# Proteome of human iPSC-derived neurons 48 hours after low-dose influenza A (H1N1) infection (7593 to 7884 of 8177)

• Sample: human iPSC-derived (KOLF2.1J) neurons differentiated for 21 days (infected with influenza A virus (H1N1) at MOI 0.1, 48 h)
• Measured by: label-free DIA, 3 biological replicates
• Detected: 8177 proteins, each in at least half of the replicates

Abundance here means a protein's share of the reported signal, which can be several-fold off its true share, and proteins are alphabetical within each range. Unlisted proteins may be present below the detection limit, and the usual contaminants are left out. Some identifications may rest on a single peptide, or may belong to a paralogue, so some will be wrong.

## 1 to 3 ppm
ABCC10 (ATP-binding cassette sub-family C member 10) [Q5T3U5]; ABRAXAS1 (BRCA1-A complex subunit Abraxas 1) [Q6UWZ7]; ACP6 (Lysophosphatidic acid phosphatase type 6) [Q9NPH0]; ADAT2 (tRNA-specific adenosine deaminase 2) [Q7Z6V5]; ALG14 (UDP-N-acetylglucosamine transferase subunit ALG14) [Q96F25]; AMIGO2 (Amphoterin-induced protein 2) [Q86SJ2]; AMOTL1 (Angiomotin-like protein 1) [Q8IY63]; AMPD3 (AMP deaminase 3) [Q01432].
ARID4B/ARID4A (AT-rich interactive domain-containing protein 4B) [Q4LE39]; ASDURF (ASNSD1 upstream open reading frame protein) [L0R819]; ATAD2 (ATPase family AAA domain-containing protein 2) [Q6PL18]; ATXN7L2 (Ataxin-7-like protein 2) [Q5T6C5]; B4GALT3 (Beta-1,4-galactosyltransferase 3) [O60512]; BOD1/BOD1L2 (Biorientation of chromosomes in cell division protein 1) [Q96IK1]; C17orf100 (Uncharacterized protein C17orf100) [A8MU93]; C1GALT1C1 (C1GALT1-specific chaperone 1) [Q96EU7].
CACNA1D/CACNA1F/CACNA1S/… (Voltage-dependent L-type calcium channel subunit alpha-1D) [Q01668]; CACUL1 (CDK2-associated and cullin domain-containing protein 1) [Q86Y37]; CALCOCO1 (Calcium-binding and coiled-coil domain-containing protein 1) [Q9P1Z2]; CALY (Neuron-specific vesicular protein calcyon) [Q9NYX4]; CCDC71 (Coiled-coil domain-containing protein 71) [Q8IV32]; CCNC (Cyclin-C) [P24863]; CDAN1 (Codanin-1) [Q8IWY9]; CDH18 (Cadherin-18) [Q13634].
CDK5R2 (Cyclin-dependent kinase 5 activator 2) [Q13319]; CRAMP1 (Protein cramped-like) [Q96RY5]; CRLF2 (Cytokine receptor-like factor 2) [Q9HC73]; CXCR4 (C-X-C chemokine receptor type 4) [P61073]; DALRD3 (DALR anticodon-binding domain-containing protein 3) [Q5D0E6]; DCAF10 (DDB1- and CUL4-associated factor 10) [Q5QP82]; DIAPH2 (Protein diaphanous homolog 2) [O60879]; DIPK1A (Divergent protein kinase domain 1A) [Q5T7M9].
DNAJA4 (DnaJ homolog subfamily A member 4) [Q8WW22]; DRGX (Dorsal root ganglia homeobox protein) [A6NNA5]; DYRK2 (Dual specificity tyrosine-phosphorylation-regulated kinase 2) [Q92630]; EAF1 (ELL-associated factor 1) [Q96JC9]; EGFR (Epidermal growth factor receptor) [P00533]; ERCC6L (DNA excision repair protein ERCC-6-like) [Q2NKX8]; FAM193B (Protein FAM193B) [Q96PV7]; FAM20A (Pseudokinase FAM20A) [Q96MK3].
FAM219A (Protein FAM219A) [Q8IW50]; FBXO11 (F-box only protein 11) [Q86XK2]; FRS2/FRS3 (Fibroblast growth factor receptor substrate 2) [Q8WU20]; GALNT7 (N-acetylgalactosaminyltransferase 7) [Q86SF2]; GFER (FAD-linked sulfhydryl oxidase ALR) [P55789]; GJC1 (Gap junction gamma-1 protein) [P36383]; GOLIM4 (Golgi integral membrane protein 4) [O00461]; GPR180 (Integral membrane protein GPR180) [Q86V85].
HAUS5 (HAUS augmin-like complex subunit 5) [O94927]; HAUS6 (HAUS augmin-like complex subunit 6) [Q7Z4H7]; HEATR5A (HEAT repeat-containing protein 5A) [Q86XA9]; HIRIP3 (HIRA-interacting protein 3) [Q9BW71]; HTATIP2 (Protein HTATIP2) [Q9BUP3]; IFT46 (Intraflagellar transport protein 46 homolog) [Q9NQC8]; IL1RAPL1 (Interleukin-1 receptor accessory protein-like 1) [Q9NZN1]; INO80C (INO80 complex subunit C) [Q6PI98].
INTS12 (Integrator complex subunit 12) [Q96CB8]; IRS1 (Insulin receptor substrate 1) [P35568]; ITPR2 (Inositol 1,4,5-trisphosphate-gated calcium channel ITPR2) [Q14571]; JUN (Transcription factor Jun) [P05412]; KANSL2 (KAT8 regulatory NSL complex subunit 2) [Q9H9L4]; KBTBD8 (Kelch repeat and BTB domain-containing protein 8) [Q8NFY9]; KCNIP1 (A-type potassium channel modulatory protein KCNIP1) [Q9NZI2]; KCNT1 (Potassium channel subfamily T member 1) [Q5JUK3].
KCTD13 (BTB/POZ domain-containing adapter for CUL3-mediated RhoA degradation protein 1) [Q8WZ19]; KIFC2 (Kinesin-like protein KIFC2) [Q96AC6]; L1TD1 (LINE-1 type transposase domain-containing protein 1) [Q5T7N2]; LRIF1 (Ligand-dependent nuclear receptor-interacting factor 1) [Q5T3J3]; LRRC42 (Leucine-rich repeat-containing protein 42) [Q9Y546]; MED26 (Mediator of RNA polymerase II transcription subunit 26) [O95402]; MGA (MAX gene-associated protein) [Q8IWI9]; MGLL (Monoglyceride lipase) [Q99685].
MLLT3 (Protein AF-9) [P42568]; MOSPD3 (Motile sperm domain-containing protein 3) [O75425]; MTERF2 (Transcription termination factor 2, mitochondrial) [Q49AM1]; MTF2 (Metal-response element-binding transcription factor 2) [Q9Y483]; MYL9 (Myosin regulatory light polypeptide 9) [P24844]; MYO10 (Unconventional myosin-X) [Q9HD67]; MYT1L (Myelin transcription factor 1-like protein) [Q9UL68]; NAT1 (Arylamine N-acetyltransferase 1) [P18440].
NATD1 (Protein NATD1) [Q8N6N6]; NCOA4 (Nuclear receptor coactivator 4) [Q13772]; NFKBIL1 (NF-kappa-B inhibitor-like protein 1) [Q9UBC1]; OFD1 (Centriole and centriolar satellite protein OFD1) [O75665]; P3H4 (Endoplasmic reticulum protein SC65) [Q92791]; PABPC1L2A (Polyadenylate-binding protein 1-like 2) [Q5JQF8]; PDP2 ([Pyruvate dehydrogenase [acetyl-transferring]]-phosphatase 2, mitochondrial) [Q9P2J9]; PEX26 (Peroxisome assembly protein 26) [Q7Z412].
PLOD2 (Procollagen-lysine,2-oxoglutarate 5-dioxygenase 2) [O00469]; PREX2 (Phosphatidylinositol 3,4,5-trisphosphate-dependent Rac exchanger 2 protein) [Q70Z35]; PROSER1 (Proline and serine-rich protein 1) [Q86XN7]; PTN (Pleiotrophin) [P21246]; Q6ZSR9 (Uncharacterized protein FLJ45252); RANBP10 (Ran-binding protein 10) [Q6VN20]; RASSF4 (Ras association domain-containing protein 4) [Q9H2L5]; RELL1 (RELT-like protein 1) [Q8IUW5].
RNASEH1 (Ribonuclease H1) [O60930]; RRM2 (Ribonucleoside-diphosphate reductase subunit M2) [P31350]; RWDD2A (RWD domain-containing protein 2A) [Q9UIY3]; SALL1 (Sal-like protein 1) [Q9NSC2]; SALL3/SALL1 (Sal-like protein 3) [Q9BXA9]; SASH1 (SAM and SH3 domain-containing protein 1) [O94885]; SCAF11 (Protein SCAF11) [Q99590]; SDC2 (Syndecan-2) [P34741].
SDE2 (Splicing regulator SDE2) [Q6IQ49]; SDHAF2 (Succinate dehydrogenase assembly factor 2, mitochondrial) [Q9NX18]; SEMA3F (Semaphorin-3F) [Q13275]; SEMA5B (Semaphorin-5B) [Q9P283]; SETD1B (Histone-lysine N-methyltransferase SETD1B) [Q9UPS6]; SGCB (Beta-sarcoglycan) [Q16585]; SINHCAF (SIN3-HDAC complex-associated factor) [Q9NP50]; SLC25A16 (Solute carrier family 25 member 16) [P16260].
SNX33 (Sorting nexin-33) [Q8WV41]; SOX3 (Transcription factor SOX-3) [P41225]; SPPL3 (Signal peptide peptidase-like 3) [Q8TCT6]; SRD5A1 (3-oxo-5-alpha-steroid 4-dehydrogenase 1) [P18405]; STAT6 (Signal transducer and activator of transcription 6) [P42226]; SYCE3 (Synaptonemal complex central element protein 3) [A1L190]; TAF1C (TATA box-binding protein-associated factor RNA polymerase I subunit C) [Q15572]; TAF1L/TAF1 (Transcription initiation factor TFIID subunit 1-like) [Q8IZX4].
TAOK3 (Serine/threonine-protein kinase TAO3) [Q9H2K8]; TEPSIN (AP-4 complex accessory subunit Tepsin) [Q96N21]; TET3 (Methylcytosine dioxygenase TET3) [O43151]; TIGD2 (Tigger transposable element-derived protein 2) [Q4W5G0]; TMEM14B/TMEM14DP (Transmembrane protein 14B) [Q9NUH8]; TMEM39B (Transmembrane protein 39B) [Q9GZU3]; TNFRSF1A (Tumor necrosis factor receptor superfamily member 1A) [P19438]; TRAF7 (E3 ubiquitin-protein ligase TRAF7) [Q6Q0C0].
TRAM1L1 (Translocating chain-associated membrane protein 1-like 1) [Q8N609]; TSEN2 (tRNA-splicing endonuclease subunit Sen2) [Q8NCE0]; TYW1 (S-adenosyl-L-methionine-dependent tRNA 4-demethylwyosine synthase TYW1) [Q9NV66]; UBB/UBC (Polyubiquitin-B) [P0CG47]; UBN1 (Ubinuclein-1) [Q9NPG3]; UIMC1 (BRCA1-A complex subunit RAP80) [Q96RL1]; UNC79 (Protein unc-79 homolog) [Q9P2D8]; USF2/USF1 (Upstream stimulatory factor 2) [Q15853].
USP38 (Ubiquitin carboxyl-terminal hydrolase 38) [Q8NB14]; USP42 (Ubiquitin carboxyl-terminal hydrolase 42) [Q9H9J4]; YJU2B (Probable splicing factor YJU2B) [P13994]; ZBTB41 (Zinc finger and BTB domain-containing protein 41) [Q5SVQ8]; ZBTB47/ZNF652 (Zinc finger and BTB domain-containing protein 47) [Q9UFB7]; ZBTB7C (Zinc finger and BTB domain-containing protein 7C) [A1YPR0]; ZDBF2 (DBF4-type zinc finger-containing protein 2) [Q9HCK1]; ZFAND3 (AN1-type zinc finger protein 3) [Q9H8U3].
ZFP64 (Zinc finger protein 64) [Q9NTW7]; ZNF146 (Zinc finger protein OZF) [Q15072]; ZNF770 (Zinc finger protein 770) [Q6IQ21]; ZNF805/ZNF264 (Zinc finger protein 805) [Q5CZA5]; ZNHIT6 (Box C/D snoRNA protein 1) [Q9NWK9]; ZRANB3 (DNA annealing helicase and endonuclease ZRANB3) [Q5FWF4]; ZSWIM9 (Uncharacterized protein ZSWIM9) [Q86XI8].

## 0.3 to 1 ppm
ABHD2 (Monoacylglycerol lipase ABHD2) [P08910]; ACAD11 (Acyl-CoA dehydrogenase family member 11) [Q709F0]; AGBL5 (Cytosolic carboxypeptidase-like protein 5) [Q8NDL9]; AMER3 (APC membrane recruitment protein 3) [Q8N944]; ARHGEF9 (Rho guanine nucleotide exchange factor 9) [O43307]; ATG4C (Cysteine protease ATG4C) [Q96DT6]; ATN1 (Atrophin-1) [P54259]; ATXN1L (Ataxin-1-like) [P0C7T5]; B4GALT2 (Beta-1,4-galactosyltransferase 2) [O60909]; BANP (Protein BANP) [Q8N9N5]; BCOR (BCL-6 corepressor) [Q6W2J9]; BOLA1 (BolA-like protein 1) [Q9Y3E2]; BRF2 (Transcription factor IIIB 50 kDa subunit) [Q9HAW0]; C16orf87 (UPF0547 protein C16orf87) [Q6PH81]; C1orf52 (UPF0690 protein C1orf52) [Q8N6N3]; C2orf72 (Uncharacterized protein C2orf72) [A6NCS6]; C6orf120 (UPF0669 protein C6orf120) [Q7Z4R8]; CACNA1A (Voltage-dependent P/Q-type calcium channel subunit alpha-1A) [O00555]; CACTIN (Splicing factor Cactin) [Q8WUQ7]; CASC3 (Protein CASC3) [O15234]; CCDC85C (Coiled-coil domain-containing protein 85C) [A6NKD9].
CDKL5 (Cyclin-dependent kinase-like 5) [O76039]; CEP290 (Centrosomal protein of 290 kDa) [O15078]; CEP85L (Centrosomal protein of 85 kDa-like) [Q5SZL2]; CFAP97 (Cilia- and flagella-associated protein 97) [Q9P2B7]; CHCHD4 (Mitochondrial intermembrane space import and assembly protein 40) [Q8N4Q1]; CKS2 (Cyclin-dependent kinases regulatory subunit 2) [P33552]; CLK4 (Dual specificity protein kinase CLK4) [Q9HAZ1]; CNST (Consortin) [Q6PJW8]; COP1 (E3 ubiquitin-protein ligase COP1) [Q8NHY2]; CRCP (DNA-directed RNA polymerase III subunit RPC9) [O75575]; CWF19L2 (CWF19-like protein 2) [Q2TBE0]; DCBLD1 (Discoidin, CUB and LCCL domain-containing protein 1) [Q8N8Z6]; DIXDC1 (Dixin) [Q155Q3]; DLGAP1 (Disks large-associated protein 1) [O14490]; DNAJB9 (DnaJ homolog subfamily B member 9) [Q9UBS3]; DPH7 (Diphthine methyltransferase) [Q9BTV6]; DSCAM (Cell adhesion molecule DSCAM) [O60469]; E2F3 (Transcription factor E2F3) [O00716]; E2F4 (Transcription factor E2F4) [Q16254]; EPB41L4B (Band 4.1-like protein 4B) [Q9H329]; EPHA7 (Ephrin type-A receptor 7) [Q15375].
EPX (Eosinophil peroxidase) [P11678]; ESS2 (Splicing factor ESS-2 homolog) [Q96DF8]; FANCA (Fanconi anemia group A protein) [O15360]; FGD3 (FYVE, RhoGEF and PH domain-containing protein 3) [Q5JSP0]; FMNL1 (Formin-like protein 1) [O95466]; FOXJ3 (Forkhead box protein J3) [Q9UPW0]; FRAS1 (Extracellular matrix organizing protein FRAS1) [Q86XX4]; GOLM2 (Protein GOLM2) [Q6P4E1]; GPR158 (Metabotropic glycine receptor) [Q5T848]; GRN (Progranulin) [P28799]; HEXIM2 (Protein HEXIM2) [Q96MH2]; HOOK2 (Protein Hook homolog 2) [Q96ED9]; IFT22 (Intraflagellar transport protein 22 homolog) [Q9H7X7]; IKBKG (NF-kappa-B essential modulator) [Q9Y6K9]; IRF2BP2 (Interferon regulatory factor 2-binding protein 2) [Q7Z5L9]; ISY1 (Pre-mRNA-splicing factor ISY1 homolog) [Q9ULR0]; KANSL3 (KAT8 regulatory NSL complex subunit 3) [Q9P2N6]; KAT14 (Cysteine-rich protein 2-binding protein) [Q9H8E8]; KCNAB1 (Voltage-gated potassium channel subunit beta-1) [Q14722]; KLHDC3 (Kelch domain-containing protein 3) [Q9BQ90]; LMCD1 (LIM and cysteine-rich domains protein 1) [Q9NZU5].
LPL (Lipoprotein lipase) [P06858]; LRATD2 (Protein LRATD2) [Q96KN1]; LRRC8B (Volume-regulated anion channel subunit LRRC8B) [Q6P9F7]; MAP3K1 (Mitogen-activated protein kinase kinase kinase 1) [Q13233]; MAP4K2 (Mitogen-activated protein kinase kinase kinase kinase 2) [Q12851]; MARCHF9 (E3 ubiquitin-protein ligase MARCHF9) [Q86YJ5]; METAP1D (Methionine aminopeptidase 1D, mitochondrial) [Q6UB28]; MFAP2 (Microfibrillar-associated protein 2) [P55001]; MFSD14A (Hippocampus abundant transcript 1 protein) [Q96MC6]; MFSD9 (Major facilitator superfamily domain-containing protein 9) [Q8NBP5]; MID2 (Probable E3 ubiquitin-protein ligase MID2) [Q9UJV3]; MIGA1 (Mitoguardin 1) [Q8NAN2]; MPPE1 (Metallophosphoesterase 1) [Q53F39]; MTG2 (Mitochondrial ribosome-associated GTPase 2) [Q9H4K7]; NBEAL2 (Neurobeachin-like protein 2) [Q6ZNJ1]; NEURL1 (E3 ubiquitin-protein ligase NEURL1) [O76050]; NFKBIB (NF-kappa-B inhibitor beta) [Q15653]; NOL8 (Nucleolar protein 8) [Q76FK4]; NPM2 (Nucleoplasmin-2) [Q86SE8]; NSD1 (Histone-lysine N-methyltransferase, H3 lysine-36 specific) [Q96L73]; ODC1 (Ornithine decarboxylase) [P11926].
OGFOD2 (2-oxoglutarate and iron-dependent oxygenase domain-containing protein 2) [Q6N063]; PHLPP2 (PH domain leucine-rich repeat-containing protein phosphatase 2) [Q6ZVD8]; PINX1 (PIN2/TERF1-interacting telomerase inhibitor 1) [Q96BK5]; PLD5 (Inactive phospholipase D5) [Q8N7P1]; POM121 (Nuclear envelope pore membrane protein POM 121) [Q96HA1]; PPFIA4 (Liprin-alpha-4) [O75335]; PRDM14 (PR domain zinc finger protein 14) [Q9GZV8]; PTPN6 (Tyrosine-protein phosphatase non-receptor type 6) [P29350]; PUS3 (tRNA pseudouridine(38/39) synthase) [Q9BZE2]; PYGO2 (Pygopus homolog 2) [Q9BRQ0]; QSER1 (Glutamine and serine-rich protein 1) [Q2KHR3]; QSOX1 (Sulfhydryl oxidase 1) [O00391]; RASGRF2 (Ras-specific guanine nucleotide-releasing factor 2) [O14827]; RFXAP (Regulatory factor X-associated protein) [O00287]; RHBDD1 (Rhomboid-related protein 4) [Q8TEB9]; RNASEH2B (Ribonuclease H2 subunit B) [Q5TBB1]; RNF167 (E3 ubiquitin-protein ligase RNF167) [Q9H6Y7]; RNF4 (E3 ubiquitin-protein ligase RNF4) [P78317]; RTL1 (Retrotransposon-like protein 1) [A6NKG5]; RYR2 (Ryanodine receptor 2) [Q92736]; SCARF2 (Scavenger receptor class F member 2) [Q96GP6].
SDCCAG8 (Serologically defined colon cancer antigen 8) [Q86SQ7]; SETX (Probable helicase senataxin) [Q7Z333]; SFMBT2 (Scm-like with four MBT domains protein 2) [Q5VUG0]; SHROOM1 (Protein Shroom1) [Q2M3G4]; SLC10A4 (Sodium/bile acid cotransporter 4) [Q96EP9]; SLC4A4 (Electrogenic sodium bicarbonate cotransporter 1) [Q9Y6R1]; SMIM13 (Small integral membrane protein 13) [P0DJ93]; SMIM7 (Small integral membrane protein 7) [Q9BQ49]; SORL1 (Sortilin-related receptor) [Q92673]; SPEG (Striated muscle preferentially expressed protein kinase) [Q15772]; SYT9 (Synaptotagmin-9) [Q86SS6]; TBX3 (T-box transcription factor TBX3) [O15119]; TCF12 (Transcription factor 12) [Q99081]; THAP9 (DNA transposase THAP9) [Q9H5L6]; TNFAIP2 (Tumor necrosis factor alpha-induced protein 2) [Q03169]; TOR1AIP2 (Torsin-1A-interacting protein 2, isoform IFRG15) [Q9H496]; TRIM16/TRIM16L (Tripartite motif-containing protein 16) [O95361]; TRIM41 (E3 ubiquitin-protein ligase TRIM41) [Q8WV44]; TSEN54 (tRNA-splicing endonuclease subunit Sen54) [Q7Z6J9]; TTK (Dual specificity protein kinase TTK) [P33981]; TUBGCP5 (Gamma-tubulin complex component 5) [Q96RT8].
UVSSA (UV-stimulated scaffold protein A) [Q2YD98]; ZBTB21 (Zinc finger and BTB domain-containing protein 21) [Q9ULJ3]; ZFP30 (Zinc finger protein 30 homolog) [Q9Y2G7]; ZFP90/ZNF436 (Zinc finger protein 90 homolog) [Q8TF47]; ZNF131 (Zinc finger protein 131) [P52739]; ZNF14 (Zinc finger protein 14) [P17017]; ZNF235/ZNF697 (Zinc finger protein 235) [Q14590]; ZNF385A (Zinc finger protein 385A) [Q96PM9]; ZNF483 (Zinc finger protein 483) [Q8TF39]; ZNF516 (Zinc finger protein 516) [Q92618]; ZNF521 (Zinc finger protein 521) [Q96K83]; ZNF589 (Zinc finger protein 589) [Q86UQ0]; ZNF827 (Zinc finger protein 827) [Q17R98]; ZNRD2 (Protein ZNRD2) [O60232]; ZRSR2P1/ZRSR2 (U2 small nuclear ribonucleoprotein auxiliary factor 35 kDa subunit-related protein 1) [Q15695].